# Night versus afternoon reversed-phase metabolites in North Pacific Subtropical Gyre surface plankton

The natural microbial community at 15 m in the North Pacific Subtropical Gyre was filtered onto 0.2 µm filters every four hours for eight days. Its intracellular metabolites were measured by targeted reversed-phase LC-MS. This comparison contrasts samples taken in the middle of the night, at 02:00, with samples from early afternoon, at 14:00, in bright daylight.

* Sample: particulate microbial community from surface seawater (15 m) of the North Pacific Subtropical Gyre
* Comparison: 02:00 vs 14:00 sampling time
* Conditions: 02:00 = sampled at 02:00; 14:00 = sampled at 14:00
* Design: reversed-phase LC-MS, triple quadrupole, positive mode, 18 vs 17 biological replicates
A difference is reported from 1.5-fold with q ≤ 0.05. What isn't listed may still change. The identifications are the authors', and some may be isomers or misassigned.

Of 24 compounds compared, none was higher and 2 lower in “02:00” than in “14:00”.

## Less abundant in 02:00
* S-Adenosylhomocysteine — 2.1-fold, 16/18 agree, q=0.0003
* Glutathione — 1.7-fold, 16/18 agree, q=0.02

Glutathione and S-adenosylhomocysteine are both lower at night than in the afternoon. Glutathione is the main cellular thiol antioxidant, and higher daytime levels would fit the oxidative stress that bright light causes in photosynthetic cells.